Mafb, Transcription factor MafB in Mus musculus

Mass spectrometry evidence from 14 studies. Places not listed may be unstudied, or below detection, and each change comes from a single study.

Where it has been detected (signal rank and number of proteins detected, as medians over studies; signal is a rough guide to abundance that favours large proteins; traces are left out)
splenic red pulp macrophages | rank 2000 of 6400 (1 study)
microglia | rank 2400 of 7000 (5 studies, 1600 to 5100)
peritoneal macrophages | rank 3100 of 6800 (1 study)
J774A.1 cells | rank 3700 of 5900 (1 study)
bone marrow-derived macrophages | rank 4900 of 7800 (1 study)

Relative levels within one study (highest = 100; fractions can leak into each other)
microglia 100, cultured microglia 17, BV-2 cells 6

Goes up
LPS plus dexamethasone vs LPS alone (24 h) — bone marrow-derived macrophages differentiated in vitro with M-CSF from C57BL/6J mice — 2.1x (n=4)
interleukin-4 (24 h) vs untreated, in wild type cells — immortalized adult-derived mouse microglial (IMG) cells — 2.1x (n=3)
interleukin-4 (24 h) vs untreated, in Kdm5b knockout cells — immortalized adult-derived mouse microglial (IMG) cells — 2.3x (n=3)
CDAHFD vs regular chow — liver of mice — 1.7x (n=6)

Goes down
high-fat diet with ethanol in drinking water vs untreated — peptidisc membrane protein library from liver of mice — 1.7x (n=3)
24 h 2D culture of primary hepatocytes vs whole liver — primary hepatocytes isolated from liver of adult male C57BL/6NTac mice and 2D-cultured vs liver of adult male C57BL/6NTac mice — quantified only in Liver (n=8)

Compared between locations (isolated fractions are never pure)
lung vs liver — Mus musculus membranes — 3.7x lower (n=3)

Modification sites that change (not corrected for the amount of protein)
S14 phosphorylation (P54841): HBSS starvation (1 h) vs fed DMEM, in ULK1-re-expressing cells — ULK1/ULK2 double knockout mouse embryonic fibroblasts — 2.6x lower (n=5)